== KIF1B (Kinesin-like protein KIF1B) in Homo sapiens (entries 1 to 233 of 466) ==

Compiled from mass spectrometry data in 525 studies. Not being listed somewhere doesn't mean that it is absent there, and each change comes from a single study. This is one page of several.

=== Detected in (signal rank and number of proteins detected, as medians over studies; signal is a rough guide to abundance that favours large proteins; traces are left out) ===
- perirhinal cortex: no. 310 of 4900 (1 study)
- CA1 region of hippocampus: no. 340 of 5300 (1 study)
- entorhinal cortex: no. 630 of 4800 (1 study)
- D283 Med cells: no. 900 of 9600 (1 study)
- BT-474 cells: no. 790 of 6100 (3 studies, 590 to 6000)
- renal proximal tubular epithelial cells: no. 1000 of 7500 (1 study)
- renal proximal tubular epithelial cells (Homo sapiens with BK polyomavirus): no. 1000 of 7500 (1 study)
- LM2 cells: no. 1000 of 7400 (1 study)
- fibroblasts (Homo sapiens with Murine respirovirus): no. 1100 of 7300 (1 study)
- KBM-7 cells: no. 1200 of 7500 (1 study)
- RCC4 cells: no. 1100 of 6300 (1 study)
- urothelial cells: no. 1200 of 7500 (1 study)
- urothelial cells (Homo sapiens with BK polyomavirus): no. 1300 of 7500 (1 study)
- K029A cells: no. 1200 of 6600 (1 study)
- iPSC-derived astrocytes (Homo sapiens with JC polyomavirus): no. 1300 of 7600 (1 study)
- ovarian clear cell carcinoma cells: no. 1300 of 6100 (1 study)
- soleus muscle: no. 1300 of 5800 (1 study)
- iPSC-derived neuronal cells: no. 1500 of 7600 (1 study)
- JJN-3 cells: no. 1600 of 8400 (1 study)
- blood outgrowth endothelial cells: no. 1600 of 8300 (1 study)
- differentiated neural progenitor cells: no. 1400 of 5900 (1 study)
- lung endothelial cells: no. 1700 of 8500 (1 study)
- kidney endothelial cells: no. 1700 of 8500 (1 study)
- Ewing sarcoma cells: no. 1600 of 7300 (1 study)
- NCI-H1568 cells: no. 1600 of 7200 (1 study)
- cardiac endothelial cells: no. 1700 of 8400 (1 study)
- NCI-H929 cells: no. 1700 of 8500 (1 study)
- pleura: no. 1500 of 5500 (1 study)
- brain endothelial cells: no. 1800 of 8500 (1 study)
- NALM-6 cells: no. 1800 of 8100 (1 study)
- ARPE-19 cells: no. 1800 of 8300 (1 study)
- liver endothelial cells: no. 1900 of 8400 (1 study)
- aortic endothelial cells: no. 1900 of 8600 (1 study)
- HFFF-TERT fibroblasts (Homo sapiens with Vaccinia virus): no. 1700 of 6900 (2 studies)
- temporal cortex: no. 1500 of 5300 (1 study)
- HEK293T cells (Homo sapiens with Severe acute respiratory syndrome coronavirus 2): no. 1500 of 5200 (1 study)
- A549-hACE2 cells: no. 1700 of 6700 (1 study)
- embryoid bodies: no. 1800 of 7200 (1 study)
- intestinal organoid monolayers (Homo sapiens with microbial community): no. 1700 of 6300 (1 study)
- HFFF-TERT fibroblasts: no. 1800 of 6900 (2 studies)
- A549-hACE2 cells (Homo sapiens with Severe acute respiratory syndrome coronavirus 2): no. 1700 of 6700 (1 study)
- head and neck squamous cell carcinoma tumor: no. 2000 of 9200 (1 study)
- hTERT RPE-1 cells: no. 1900 of 7800 (2 studies, 1400 to 2300)
- mesangial cells: no. 1800 of 6800 (1 study)
- BT-549 cells: no. 1800 of 7000 (3 studies, 840 to 2100)
- embryonic stem cells: no. 2200 of 9300 (2 studies, 1400 to 3000)
- BE(2)-C cells: no. 1700 of 5400 (2 studies, 1000 to 2400)
- KM12L4a cells: no. 1800 of 5600 (1 study)
- low-density neutrophils: no. 1300 of 3100 (1 study)
- T2 cells: no. 1700 of 4700 (1 study)
- LGG275 astrocytoma cells: no. 1800 of 5300 (1 study)
- stratum corneum: no. 1500 of 3500 (1 study)
- 1321N1 cells: no. 2600 of 11000 (1 study)
- MRC-5 cells (Homo sapiens with Simian adenovirus Y25 with Severe acute respiratory syndrome coronavirus 2): no. 1900 of 5900 (1 study)
- MRC-5 cells: no. 2000 of 5900 (1 study)
- SUM159PT cells: no. 2100 of 6400 (3 studies, 1100 to 2400)
- HT-29 cells: no. 2400 of 8300 (4 studies, 1400 to 3400)
- fibroblasts: no. 2200 of 6800 (5 studies, 1200 to 3800)
- OV81.2 cells: no. 2200 of 7200 (1 study)
- organotypic epidermis: no. 2200 of 6700 (1 study)
- foreskin fibroblasts: no. 2300 of 7200 (1 study)
- LS1034 cells: no. 2400 of 7900 (1 study)
- HCT-15 cells: no. 2000 of 5400 (1 study)
- induced neurons: no. 2400 of 7600 (3 studies, 1300 to 4100)
- cultured adipocytes: no. 2100 of 6000 (1 study)
- MAST109 cells: no. 2600 of 8700 (1 study)
- HaCaT cells (Homo sapiens with Human alphaherpesvirus 1): no. 2100 of 5800 (1 study)
- patient-derived tumoroids: no. 2300 of 6600 (1 study)
- neural progenitor cells: no. 2400 of 7500 (2 studies, 2000 to 2800)
- HFFF-TERT fibroblasts (Homo sapiens with Human betaherpesvirus 5): no. 2400 of 7000 (2 studies, 2100 to 2700)
- Ishikawa cells: no. 2300 of 6800 (1 study)
- cultured cancer cells: no. 2600 of 8300 (1 study)
- iPSC-derived neural cells: no. 2600 of 8300 (1 study)
- HFFF-TERT fibroblasts (Homo sapiens with human cytomegalovirus): no. 2200 of 5800 (1 study)
- Hs 578T cells: no. 2200 of 5600 (2 studies, 1000 to 3300)
- OVCAR-3 cells: no. 2700 of 8700 (2 studies, 2600 to 2800)
- fibroblasts (Homo sapiens with human cytomegalovirus): no. 2400 of 6600 (1 study)
- H441 cells: no. 2600 of 7700 (2 studies, 2400 to 2700)
- synovial membrane: no. 2500 of 7000 (1 study)
- cholangiocytes: no. 2600 of 7500 (1 study)
- SNU-C5 cells (Homo sapiens with Escherichia coli): no. 2900 of 9100 (1 study)
- SeAx cells: no. 1800 of 3500 (1 study)
- bronchial epithelial cells (Homo sapiens with Severe acute respiratory syndrome coronavirus 2): no. 2200 of 5400 (1 study)
- SKOV3-IP1 cells: no. 2400 of 6300 (1 study)
- trophectoderm-like cells: no. 2800 of 8600 (1 study)
- A549 cells (Homo sapiens with Simian adenovirus Y25 with Severe acute respiratory syndrome coronavirus 2): no. 2400 of 6400 (1 study)
- endothelial colony forming cells: no. 2800 of 8300 (1 study)
- bronchial epithelial cells (Homo sapiens with Severe acute respiratory syndrome-related coronavirus): no. 2300 of 5400 (1 study)
- mesenchymal stem cells: no. 2600 of 6900 (2 studies, 2400 to 2700)
- LS180 cells: no. 3200 of 11000 (1 study)
- RPE1 cells: no. 2200 of 5100 (2 studies)
- colorectal cancer organoid cells: no. 2100 of 4700 (2 studies, 500 to 3700)
- MD55A3 cells: no. 2700 of 7700 (1 study)
- SNU-C5 cells: no. 2800 of 8000 (1 study)
- RKO cells: no. 2500 of 6500 (6 studies, 1600 to 2800)
- H1299 cells: no. 2700 of 7500 (2 studies, 2400 to 3000)
- skeletal muscle fibers: no. 1800 of 3200 (1 study)
- T47D cells: no. 2400 of 5800 (2 studies, 2000 to 2800)
- granulosa cells: no. 2400 of 5700 (1 study)
- LX-2 cells: no. 2700 of 7300 (2 studies, 2600 to 2800)
- bronchial epithelial cells: no. 2400 of 5500 (1 study)
- breast tumor: no. 2200 of 4900 (3 studies, 2200 to 4600)
- GP2d cells: no. 2500 of 6200 (1 study)
- VL-17A cells: no. 2500 of 6100 (1 study)
- limbal epithelial stem cells: no. 2100 of 4100 (1 study)
- SH-SY5Y cells: no. 2800 of 7500 (9 studies, middle half 1700 to 3400)
- SK-MEL-239 cells: no. 2200 of 4700 (1 study)
- OECM-1 cells: no. 2700 of 6700 (1 study)
- choroid plexus organoids: no. 2600 of 6300 (1 study)
- blood neutrophils: no. 2100 of 4100 (5 studies, 1300 to 2700)
- HCT116 cells: no. 2700 of 6700 (16 studies, middle half 2400 to 3600)
- neutrophils: no. 1800 of 3100 (2 studies, 1600 to 2100)
- MDA-MB-468 cells: no. 3100 of 8800 (2 studies, 3000 to 3200)
- iPSC-derived podocytes: no. 1900 of 3400 (1 study)
- kidney cortex: no. 2600 of 6200 (1 study)
- kidney: no. 2700 of 6400 (1 study)
- cultured breast cell line: no. 2800 of 6900 (1 study)
- iPSC-derived macrophages: no. 2800 of 7200 (2 studies, 2400 to 3300)
- melanoma cells: no. 2900 of 7400 (1 study)
- SK-MEL-28 cells: no. 3500 of 11000 (1 study)
- medulloblastoma tumor: no. 3100 of 8300 (1 study)
- DLD-1 cells: no. 3200 of 8900 (3 studies, 1100 to 3400)
- LNCaP cells: no. 2700 of 6300 (3 studies, 1700 to 4500)
- HaCaT cells: no. 3100 of 8400 (3 studies, 2100 to 3900)
- SCaBER cells: no. 2500 of 5400 (1 study)
- BT-20 cells: no. 3100 of 8100 (1 study)
- monocyte-derived macrophages: no. 2600 of 5800 (5 studies, 1500 to 3700)
- HEK293T cells: no. 2900 of 7100 (21 studies, middle half 2300 to 4400)
- MM.1S cells: no. 2800 of 6800 (3 studies, 1600 to 3700)
- Caco-2 cells: no. 2800 of 6800 (3 studies, 2600 to 5100)
- keratinocytes: no. 2200 of 4200 (3 studies, 1300 to 2300)
- MelJuSo cells: no. 2800 of 6700 (1 study)
- KCNR cells: no. 3300 of 8700 (1 study)
- lentoid bodies: no. 3300 of 8700 (1 study)
- LP-1 cells: no. 3200 of 8100 (1 study)
- PSN1 cells: no. 3300 of 8900 (1 study)
- A549 cells (Homo sapiens with Influenza A virus): no. 3300 of 8800 (2 studies, 3300 to 3400)
- cerebral organoids: no. 2500 of 5100 (4 studies, 1700 to 4000)
- BJ-5ta cells: no. 2800 of 6400 (1 study)
- A549-ACE2 cells: no. 2800 of 6300 (1 study)
- U251 cells: no. 2600 of 5400 (3 studies, 2400 to 2900)
- A549-ACE2 cells (Homo sapiens with Severe acute respiratory syndrome coronavirus 2): no. 2800 of 6300 (1 study)
- myotubes: no. 2500 of 4800 (1 study)
- Mast97 cells: no. 3400 of 8700 (1 study)
- kidney tubular epithelial cells: no. 3500 of 9200 (1 study)
- HUVEC: no. 3100 of 7500 (4 studies, 1900 to 4200)
- A673 cells: no. 2800 of 5900 (2 studies, 1600 to 3900)
- 1BR3-hTERT cells: no. 3100 of 7400 (1 study)
- lung: no. 3600 of 9800 (2 studies, 1200 to 5900)
- colorectal tumor: no. 3600 of 10000 (1 study)
- HFFF2 cells: no. 3000 of 6700 (1 study)
- peripheral blood mononuclear cells: no. 2900 of 6300 (1 study)
- KM12SM cells: no. 3000 of 6700 (1 study)
- skin fibroblasts: no. 2400 of 4300 (4 studies, 2100 to 2600)
- liver: no. 3000 of 6600 (2 studies, 1900 to 4000)
- osteosarcoma cells: no. 3100 of 7100 (1 study)
- KM12 cells: no. 2700 of 5500 (2 studies, 1400 to 4100)
- TIG-3 cells: no. 3000 of 6700 (1 study)
- brainstem organoids: no. 2000 of 3000 (1 study)
- SW620 cells: no. 3000 of 6800 (3 studies, 2400 to 4200)
- LPS141 cells: no. 3000 of 6600 (1 study)
- diffuse intrinsic pontine glioma cells: no. 2400 of 4100 (1 study)
- Flp-In T-REx 293 cells: no. 3400 of 8300 (1 study)
- meibomian gland carcinoma cells: no. 2300 of 3800 (1 study)
- dermal microvascular endothelial cells: no. 3000 of 6700 (2 studies, 2900 to 3200)
- chronic lymphocytic leukemia cells: no. 2100 of 3000 (1 study)
- HAP1 cells: no. 3200 of 7400 (6 studies, 1900 to 5200)
- iPSC-derived cortical neurons: no. 2800 of 5500 (2 studies, 2700 to 2900)
- HEK293 cells: no. 3200 of 7100 (26 studies, middle half 2400 to 4000)
- THP-1 macrophages (Homo sapiens with Vaccinia virus): no. 3200 of 7200 (1 study)
- SaOS-2 cells: no. 3200 of 7000 (1 study)
- macrophages: no. 2300 of 3600 (2 studies, 2200 to 2400)
- HMy2.C1R cells: no. 3300 of 7700 (1 study)
- HT-1080 cells: no. 3500 of 8500 (2 studies, 2900 to 4100)
- UM-UC-3 cells: no. 2700 of 5200 (1 study)
- HFFF2 cells (Homo sapiens with Human betaherpesvirus 5): no. 3100 of 6800 (1 study)
- iPSC-derived astrocytes: no. 3200 of 6900 (2 studies, 1800 to 4500)
- medulloblastoma: no. 3300 of 7700 (2 studies, 3000 to 3700)
- bone marrow mesenchymal stem cells: no. 3200 of 7100 (1 study)
- kidney tubulointerstitium: no. 3200 of 6800 (1 study)
- SCC13 cells: no. 2500 of 4400 (1 study)
- cervical squamous cell carcinoma cells: no. 3100 of 6300 (1 study)
- A375 cells: no. 3400 of 8000 (5 studies, 2100 to 5100)
- iPSC-derived neurons: no. 3100 of 6300 (4 studies, 2800 to 3500)
- T24 cells: no. 3400 of 7700 (2 studies, 3000 to 3800)
- iPSC-derived microglia: no. 3200 of 6700 (2 studies, 2000 to 4300)
- pluripotent stem cells: no. 2900 of 5600 (1 study)
- iPSC-derived midbrain progenitor cells: no. 3200 of 6700 (1 study)
- MEL202 R625G-DEG cells: no. 3500 of 7900 (1 study)
- osteoblasts: no. 3300 of 7100 (1 study)
- A549 cells: no. 3300 of 7200 (17 studies, middle half 2900 to 4000)
- low-grade serous ovarian cancer cells: no. 2300 of 3400 (1 study)
- neural stem cells: no. 3600 of 8400 (2 studies, 3200 to 4000)
- bronchoalveolar lavage fluid: no. 2700 of 4600 (1 study)
- SW480 cells: no. 3500 of 7900 (3 studies, 2700 to 5600)
- SET-2 cells: no. 3000 of 5900 (1 study)
- MCF7 cells: no. 3200 of 6600 (13 studies, middle half 2300 to 4200)
- OKF6/TERT1 cells: no. 2600 of 4100 (1 study)
- umbilical vein endothelial cells: no. 3100 of 5900 (3 studies, 2100 to 3300)
- placenta barrier model: no. 3400 of 7000 (1 study)
- MFM223 and MDA-MB-231 cells: no. 3400 of 6900 (1 study)
- HMC3 cells: no. 3700 of 8100 (2 studies, 2800 to 4500)
- U2OS cells: no. 3400 of 7000 (10 studies, middle half 2900 to 3900)
- U-87 MG cells: no. 3700 of 7900 (2 studies, 3400 to 3900)
- prefrontal cortex: no. 3800 of 8500 (1 study)
- skin: no. 3000 of 5200 (3 studies, 1800 to 3000)
- HepG2 cells: no. 3500 of 7000 (16 studies, middle half 2900 to 3800)
- KM12C cells: no. 3400 of 6800 (1 study)
- giant cell tumor of bone cells: no. 3500 of 7000 (1 study)
- dermal lymphatic endothelial cells: no. 2800 of 4600 (1 study)
- GAMG cells: no. 3500 of 7000 (2 studies, 3000 to 4000)
- PEO1 cells: no. 3300 of 6300 (1 study)
- N/TERT keratinocytes: no. 2900 of 4700 (1 study)
- K562 cells: no. 3400 of 6500 (14 studies, middle half 2500 to 3900)
- Mono-Mac-6 cells: no. 3300 of 6000 (1 study)
- iPSC-derived myoblasts: no. 3200 of 5700 (1 study)
- Flp-In 293 cells: no. 3700 of 7700 (1 study)
- NCI-H2030 cells: no. 3200 of 5600 (2 studies, 3000 to 3400)
- brain microvascular endothelial cells: no. 3000 of 5100 (4 studies, 2300 to 3900)
- A-498 cells: no. 3700 of 7400 (1 study)
- MDA-MB-231 cells: no. 3400 of 6400 (13 studies, middle half 2000 to 3700)
- iPSC-derived midbrain dopaminergic neurons: no. 3500 of 6800 (2 studies, 3000 to 4000)
- U937 cells: no. 3300 of 6100 (4 studies, 1700 to 3700)
- ERα-CALUX cells: no. 2900 of 4700 (1 study)
- HCCLM3 cells: no. 3300 of 5800 (1 study)
- EGI-1 cells: no. 3300 of 5800 (1 study)
- iPSC-derived cardioids: no. 2900 of 4600 (1 study)
- QBI-293 cells: no. 3600 of 7000 (1 study)
- fibroblasts (Homo sapiens with Human betaherpesvirus 5): no. 3600 of 6900 (1 study)
- PANC-1 cells: no. 3800 of 7800 (3 studies, 1600 to 4800)
- NIH:OVCAR-3 cells: no. 3000 of 4900 (1 study)
- MIA PaCa-2 cells: no. 3500 of 6500 (4 studies, 2700 to 5000)
- AC16 cells: no. 3500 of 6500 (2 studies, 2800 to 4100)